Linoleic acid methyl ester

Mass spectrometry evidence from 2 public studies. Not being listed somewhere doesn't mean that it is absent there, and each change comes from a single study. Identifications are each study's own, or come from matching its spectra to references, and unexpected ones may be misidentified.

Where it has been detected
- bulb (Allium sativum)  1 study
- inflorescence (Arabidopsis thaliana)  1 study
- leaf (Arabidopsis thaliana)  1 study
- root (Arabidopsis thaliana)  1 study
- fruit (Fragaria x ananassa)  1 study
- leaf (Lactuca sativa)  1 study
- fruit (Malus domestica)  1 study
- leaf (Ocimum basilicum)  1 study
- fruit (Solanum lycopersicum)  1 study